== PF3D7_1234400 Microgamete surface protein MiGS, putative, Plasmodium falciparum ==

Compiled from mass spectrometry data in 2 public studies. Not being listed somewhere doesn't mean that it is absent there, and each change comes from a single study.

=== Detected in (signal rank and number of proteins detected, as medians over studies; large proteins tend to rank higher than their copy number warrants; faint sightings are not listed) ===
  stage V gametocytes — #570 of 2300 (1 study)
  gametocytes — #1500 of 4700 (1 study)
  cultured cells — #1700 of 4100 (1 study)

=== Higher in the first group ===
  Plasmodium falciparum parasites in cultured human red blood cells, whole cell lysate; GID1 knockout vs wild type: 1.5x (n=5)

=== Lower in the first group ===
  Plasmodium falciparum gametocytes in cultured human red blood cells; GD1 knockout vs wild type, day 3: 2.8x (n=5)
  Plasmodium falciparum gametocytes in cultured human red blood cells; GD1 knockout vs wild type, day 5: 3.9x (n=5)
  Plasmodium falciparum IGP2 gametocytes in cultured human red blood cells; DPL deletion vs wild type, day 6: 2.2x (n=4)
  Plasmodium falciparum IGP2 gametocytes in cultured human red blood cells; DPL deletion vs wild type, day 9: 2.9x (n=4)
  Plasmodium falciparum IGP2 gametocytes in cultured human red blood cells; DPL deletion vs wild type, day 12: 2.6x (n=4)